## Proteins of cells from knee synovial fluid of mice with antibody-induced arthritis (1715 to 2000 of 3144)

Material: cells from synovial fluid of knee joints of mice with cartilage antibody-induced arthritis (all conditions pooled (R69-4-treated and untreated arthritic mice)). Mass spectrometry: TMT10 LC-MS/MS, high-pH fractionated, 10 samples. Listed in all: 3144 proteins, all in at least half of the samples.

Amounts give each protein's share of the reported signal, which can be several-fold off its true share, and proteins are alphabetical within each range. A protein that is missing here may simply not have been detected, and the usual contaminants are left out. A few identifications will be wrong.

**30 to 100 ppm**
ATP-binding cassette sub-family D member 1 (Abcd1); BRISC complex subunit Abraxas 2 (Abraxas2); Medium-chain specific acyl-CoA dehydrogenase, mitochondrial (Acadm); Very long-chain specific acyl-CoA dehydrogenase, mitochondrial (Acadvl); Cytoplasmic aconitate hydratase (Aco1); Adhesion G protein-coupled receptor G3 (Adgrg3); Angiotensinogen (Agt); aldose reductase (Akr1b10); Delta-aminolevulinic acid dehydratase (Alad); Ankyrin repeat domain-containing protein 22 (Ankrd22); AP-3 complex subunit mu-1 (Ap3m1); Apolipoprotein C-III (Apoc3); Aquaporin-1 (Aqp1).
ADP-ribosylation factor GTPase-activating protein 2 (Arfgap2); Rho GTPase-activating protein 27 (Arhgap27); AT-rich interactive domain-containing protein 3A (Arid3a); ADP-ribosylation factor-like protein 3 (Arl3); PRA1 family protein 3 (Arl6ip5); Actin-related protein 2/3 complex subunit 5-like protein (Arpc5l); Tether containing UBX domain for GLUT4 (Aspscr1); Plasma membrane calcium-transporting ATPase 1 (Atp2b1); ATP synthase F(1) complex subunit delta, mitochondrial (Atp5f1d); V-type proton ATPase 116 kDa subunit a 1 (Atp6v0a1); Beta-1,4-galactosyltransferase 1 (B4galt1); BRISC and BRCA1-A complex member 1 (Babam1); Protein BRICK1 (Brk1).
Complement C1r-A subcomponent (C1ra/C1rb); Calumenin (Calu); Caprin-1 (Caprin1); Calcium-regulated heat stable protein 1 (Carhsp1); Caspase-1 (Casp1); Caspase-7 (Casp7); Chromobox protein homolog 1 (Cbx1); Chromobox protein homolog 5 (Cbx5); PAT complex subunit CCDC47 (Ccdc47); Vacuolar fusion protein CCZ1 homolog (Ccz1); Cell division cycle 5-like protein (Cdc5l); Cyclin-dependent kinase inhibitor 1B (Cdkn1b); Ceramide synthase 6 (Cers6).
CGG triplet repeat-binding protein 1 (Cggbp1); Charged multivesicular body protein 1B2 (Chmp1b2); Charged multivesicular body protein 5 (Chmp5); Cysteine and histidine-rich domain-containing protein 1 (Chordc1); Calcineurin B homologous protein 1 (Chp1); Cytoskeleton-associated protein 5 (Ckap5); C-type lectin domain family 5 member A (Clec5a); CCR4-NOT transcription complex subunit 1 (Cnot1); Protein canopy homolog 3 (Cnpy3); Catechol O-methyltransferase (Comt); COP9 signalosome complex subunit 5 (Cops5); Coatomer subunit zeta-1 (Copz1); Carboxypeptidase Q (Cpq).
Cyclic AMP-responsive element-binding protein 1 (Creb1); Crk-like protein (Crkl); Peroxisomal carnitine O-octanoyltransferase (Crot); Cold shock domain-containing protein E1 (Csde1); Casein kinase II subunit alpha' (Csnk2a2); Cystatin-B (Cstb); Cleavage stimulation factor subunit 2 (Cstf2/Cstf2t); Transcriptional repressor CTCF (Ctcf); Cathepsin S (Ctss); Cullin-1 (Cul1); Cytochrome b5 reductase 4 (Cyb5r4); Cytochrome c1, heme protein, mitochondrial (Cyc1); Cytoplasmic FMR1-interacting protein 1 (Cyfip1).
Dolichyl-diphosphooligosaccharide--protein glycosyltransferase subunit DAD1 (Dad1); Decorin (Dcn); Density-regulated protein (Denr); Diacylglycerol kinase zeta (Dgkz); Dihydrofolate reductase (Dhfr); Dehydrogenase/reductase SDR family member 11 (Dhrs11); Pre-mRNA-splicing factor ATP-dependent RNA helicase PRP16 (Dhx38); Dynamin-1-like protein (Dnm1l); Dipeptidyl peptidase 9 (Dpp9); Endothelial differentiation-related factor 1 (Edf1); Eukaryotic translation initiation factor 3 subunit I (Eif3i); Eukaryotic translation initiation factor 3 subunit K (Eif3k); Eukaryotic translation initiation factor 3 subunit M (Eif3m).
Eukaryotic translation initiation factor 6 (Eif6); ER membrane protein complex subunit 1 (Emc1); Beta-enolase (Eno3); Epidermal growth factor receptor substrate 15-like 1 (Eps15l1); Electron transfer flavoprotein-ubiquinone oxidoreductase, mitochondrial (Etfdh); Protein FAM114A2 (Fam114a2); Constitutive coactivator of PPAR-gamma-like protein 1 (FAM120A); Protein FAM98B (Fam98b); F-BAR domain only protein 2 (Fcho2); Ficolin-1 (Fcn1); Four and a half LIM domains protein 3 (Fhl3); Peptidyl-prolyl cis-trans isomerase FKBP1A (Fkbp1a); FRY like transcription coactivator (Fryl).
Ferritin heavy chain (Fth1); Tissue alpha-L-fucosidase (Fuca1); RNA-binding protein FXR1 (Fxr1); Ras GTPase-activating protein-binding protein 1 (G3bp1); Galactocerebrosidase (Galc); UDP-glucose 4-epimerase (Gale); H/ACA ribonucleoprotein complex subunit 1 (Gar1); Guanylate-binding protein 2 (Gbp2); Glutamate--cysteine ligase catalytic subunit (Gclc); Mannose-1-phosphate guanylyltransferase catalytic subunit beta (Gmppb); Guanine nucleotide-binding protein G(I)/G(S)/G(O) subunit gamma-2 (Gng2); Golgi phosphoprotein 3 (Golph3); Golgi reassembly-stacking protein 2 (Gorasp2).
GTP-binding protein 1 (Gtpbp1); H-2 class I histocompatibility antigen, L-D alpha chain (H2-L); GDH/6PGL endoplasmic bifunctional protein (H6pd); Very-long-chain (3R)-3-hydroxyacyl-CoA dehydratase 2 (Hacd2); Hemoglobin subunit epsilon-Y2 (Hbb-y); Haloacid dehalogenase-like hydrolase domain-containing protein 2 (Hdhd2); Probable E3 ubiquitin-protein ligase HERC4 (Herc4); 3-hydroxyisobutyryl-CoA hydrolase, mitochondrial (Hibch); Porphobilinogen deaminase (Hmbs); Hydroxymethylglutaryl-CoA lyase, mitochondrial (Hmgcl); Histamine N-methyltransferase (Hnmt); Histone PARylation factor 1 (Hpf1); Heat shock protein 105 kDa (Hsph1).
Interferon-activable protein 204 (Ifi204/Ifi211); Interferon induced protein with tetratricopeptide repeats 1B like 2 (Ifit1bl2); Interferon alpha/beta receptor 2 (Ifnar2); Immunoglobulin kappa chain variable 19-93 (Igkv19-93); Immunoglobulin kappa variable 3-1 (Igkv3-1); Immunoglobulin kappa variable 6-13 (Igkv6-13); Interleukin-1 receptor type 2 (Il1r2); Interleukin-1 (Il1rn); Inosine-5'-monophosphate dehydrogenase 2 (Impdh2); Interleukin-1 receptor-associated kinase 3 (Irak3); Interleukin-1 receptor-associated kinase 4 (Irak4); Integrin beta-1 (Itgb1); Intersectin-2 (Itsn2).
Killer cell lectin-like receptor 2 (Klra2); Laminin subunit beta-3 (Lamb3); Ragulator complex protein LAMTOR2 (Lamtor2); Cytosol aminopeptidase (Lap3); Leukocyte immunoglobulin-like receptor subfamily B member 4A (Lilrb4a); Hormone-sensitive lipase (Lipe); Protein ERGIC-53 (Lman1); U6 snRNA-associated Sm-like protein LSm2 (Lsm2); U6 snRNA-associated Sm-like protein LSm8 (Lsm8); Protein LZIC (Lzic); Dolichyl-diphosphooligosaccharide--protein glycosyltransferase subunit MAGT1 (Magt1); Dual specificity mitogen-activated protein kinase kinase 2 (Map2k2); MAP kinase-activated protein kinase 3 (Mapkapk3).
Methionine adenosyltransferase 2 subunit beta (Mat2b); DNA replication licensing factor MCM2 (Mcm2); MOB kinase activator 3A (Mob3a); Methionine-R-sulfoxide reductase B1 (Msrb1); Metallothionein-2 (Mt2); MYG1 exonuclease (Myg1); Myosin light chain 1/3, skeletal muscle isoform (Myl1/Myl3); Unconventional myosin-Ib (Myo1b); NAD(P)H-hydrate epimerase (Naxe); Condensin complex subunit 1 (Ncapd2); Nuclear cap-binding protein subunit 1 (Ncbp1); NADH dehydrogenase [ubiquinone] 1 alpha subcomplex subunit 9, mitochondrial (Ndufa9); NADH dehydrogenase [ubiquinone] 1 beta subcomplex subunit 10 (Ndufb10).
NADH dehydrogenase [ubiquinone] iron-sulfur protein 6, mitochondrial (Ndufs6); Adaptin ear-binding coat-associated protein 2 (Necap2); Serine/threonine-protein kinase Nek9 (Nek9); Nuclear factor NF-kappa-B p105 subunit (Nfkb1); NHL repeat-containing protein 2 (Nhlrc2); Normal mucosa of esophagus-specific gene 1 protein (Nmes1); N-myc-interactor (Nmi); Glycylpeptide N-tetradecanoyltransferase 1 (Nmt1); NPC intracellular cholesterol transporter 1 (Npc1); Diphosphoinositol polyphosphate phosphohydrolase 1 (Nudt3); Protein numb homolog (Numb); Nuclear pore complex protein Nup133 (Nup133); Oxidized low-density lipoprotein receptor 1 (Olr1).
Oxysterol-binding protein 1 (Osbp); Ig kappa chain V-III region MOPC 70 (P01656); PDZ and LIM domain protein 1 (Pdlim1); Pyridoxal kinase (Pdxk); Peflin (Pef1); Xaa-Pro dipeptidase (Pepd); Prefoldin subunit 5 (Pfdn5); ATP-dependent 6-phosphofructokinase, liver type (Pfkl); N-acetylmuramoyl-L-alanine amidase (Pglyrp2); 14 kDa phosphohistidine phosphatase (Phpt1); Phosphatidylinositol 5-phosphate 4-kinase type-2 beta (Pip4k2b); Phosphatidylinositol transfer protein beta isoform (Pitpnb); Phospholipid transfer protein (Pltp).
Phosphomannomutase 2 (Pmm2); Purine nucleoside phosphorylase (Pnp2); DNA-directed RNA polymerase II subunit RPB2 (Polr2b); Serum paraoxonase/arylesterase 2 (Pon2); Peptidyl-prolyl cis-trans isomerase G (Ppig); Protein phosphatase 1B (Ppm1b); Protein phosphatase 1G (Ppm1g); Protein phosphatase 1 regulatory subunit (Ppp1r3d); Serine/threonine-protein phosphatase 4 catalytic subunit (Ppp4c); Palmitoyl-protein thioesterase 1 (Ppt1); Peptidylprolyl isomerase domain and WD repeat-containing protein 1 (Ppwd1); Lysosomal Pro-X carboxypeptidase (Prcp); Peroxiredoxin-4 (Prdx4).
Pre-mRNA-processing factor 6 (Prpf6); Phosphoribosyl pyrophosphate synthase-associated protein 1 (Prpsap1); Protein PRRC2C (Prrc2c); Proteasome activator complex subunit 3 (Psme3); Phosphatidylinositol 3,4,5-trisphosphate 3-phosphatase and dual-specificity protein phosphatase PTEN (Pten); Receptor-type tyrosine-protein phosphatase eta (Ptprj); Pituitary tumor-transforming gene 1 protein-interacting protein (Pttg1ip); Glycogen phosphorylase, brain form (Pygb); UPF0729 protein C18orf32 homolog (Q91WE4); Ras-related protein Rab-5A (Rab5a); mRNA export factor (Rae1); Splicing factor 45 (Rbm17); RNA-binding protein 39 (Rbm39).
RNA binding motif protein, X-linked-like-1 (Rbmxl1); Ras and Rab interactor 3 (Rin3); Rho family-interacting cell polarization regulator 2 (Ripor2); Ribonuclease 4 (Rnase4); mRNA cap guanine-N(7) methyltransferase (Rnmt); Ribulose-phosphate 3-epimerase (Rpe); Large ribosomal subunit protein eL36 (Rpl36); Large ribosomal subunit protein eL43 (Rpl37a); Small ribosomal subunit protein uS10 (Rps20); Ribosomal protein S6 kinase alpha-5 (Rps6ka5); Ras-related GTP-binding protein A (Rraga/Rragb); Ras-related GTP-binding protein C (Rragc); Ribonucleoside-diphosphate reductase large subunit (Rrm1).
Serum amyloid A-1 protein (Saa1); U4/U6.U5 tri-snRNP-associated protein 1 (Sart1); Spliceosome associated factor 3, U4/U6 recycling protein (Sart3); Ribosome maturation protein SBDS (Sbds); Secretory carrier-associated membrane protein 3 (Scamp3); Lysosome membrane protein 2 (Scarb2); SCY1-like protein 2 (Scyl2); Syntenin-1 (Sdcbp); Signal peptidase complex catalytic subunit SEC11C (Sec11c); Translocation protein SEC62 (Sec62); O-phosphoseryl-tRNA(Sec) selenium transferase (Sepsecs); Alpha-1-antitrypsin 1-1 (Serpina1a); Pigment epithelium-derived factor (Serpinf1).
Splicing factor 3B subunit 5 (Sf3b5); Splicing factor 3B subunit 6 (Sf3b6); Sideroflexin-1 (Sfxn1); Mitochondrial carnitine/acylcarnitine carrier protein (Slc25a20); Zinc transporter SLC39A7 (Slc39a7); SAFB-like transcription modulator (Sltm); SWI/SNF-related matrix-associated actin-dependent regulator of chromatin subfamily A member 4 (Smarca4); WD40 repeat-containing protein SMU1 (Smu1); Vacuolar-sorting protein SNF8 (Snf8); U5 small nuclear ribonucleoprotein 40 kDa protein (Snrnp40); Small nuclear ribonucleoprotein Sm D1 (Snrpd1); Small nuclear ribonucleoprotein E (Snrpe); Sorting nexin-9 (Snx9).
Superoxide dismutase [Mn], mitochondrial (Sod2); Sp110 nuclear body protein (Sp110); Osteopontin (Spp1); Serine palmitoyltransferase 2 (Sptlc2); Translocon-associated protein subunit delta (Ssr4); Stefin-3 (Stfa3); Syntaxin-12 (Stx12); Switch-associated protein 70 (Swap70); Nesprin-2 (Syne2); TBC1 domain family member 10B (Tbc1d10b); TBC1 domain family member 2A (Tbc1d2); PB1 domain-containing protein (Tfg); Thrombospondin-3 (Thbs3).
Protein THEMIS2 (Themis2); Nucleolysin TIAR (Tial1); Mitochondrial import inner membrane translocase subunit Tim8 A (Timm8a1); Transmembrane and coiled-coil domains protein 1 (Tmcc1); Calcium load-activated calcium channel (Tmco1); Transmembrane emp24 domain-containing protein 5 (Tmed5); Transmembrane protein 33 (Tmem33); Protein O-mannosyl-transferase TMTC3 (Tmtc3); Transportin-3 (Tnpo3); Target of Myb1 membrane trafficking protein (Tom1); Tropomyosin alpha-1 chain (Tpm1); Tubulin polymerization-promoting protein family member 3 (Tppp3); TRAF3-interacting JNK-activating modulator (Traf3ip3).
Translocating chain-associated membrane protein 1 (Tram1); Thioredoxin domain-containing protein 12 (Txndc12); Thioredoxin domain-containing protein 5 (Txndc5); Splicing factor U2AF 35 kDa subunit (U2af1); Ubiquitin-like domain-containing CTD phosphatase 1 (Ublcp1); Nucleolar transcription factor 1 (Ubtf); Uridine 5'-monophosphate synthase (Umps); Uridine phosphorylase 1 (Upp1); Cytochrome b-c1 complex subunit 6, mitochondrial (Uqcrh); AKT kinase-transforming protein (V-AKT); Intermembrane lipid transfer protein VPS13C (Vps13c); WD repeat-containing protein 41 (Wdr41); YTH domain-containing family protein 3 (Ythdf3).